PF3D7_0727000 Vacuolar protein sorting-associated protein 53, putative in Plasmodium falciparum

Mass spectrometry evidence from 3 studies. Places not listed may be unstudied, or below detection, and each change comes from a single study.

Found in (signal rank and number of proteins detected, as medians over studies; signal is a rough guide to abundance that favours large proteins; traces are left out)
• gametocytes — no. 1700 of 4300 (1 study)
• cultured cells — no. 2000 of 4100 (1 study)
• asexual blood stage (Plasmodium falciparum with Homo sapiens) — no. 3700 of 5900 (1 study)

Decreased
• Plasmodium falciparum gametocytes in cultured human red blood cells; GD1 knockout vs wild type, day 5: 1.5-fold (n=5)

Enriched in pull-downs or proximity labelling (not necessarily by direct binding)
• streptavidin pull-downs from Plasmodium falciparum 3D7-iGP stage III gametocytes grown in human erythrocytes; SPM3-BirA*-GFP pull-down vs parental control pull-down: 2.1-fold (n=3)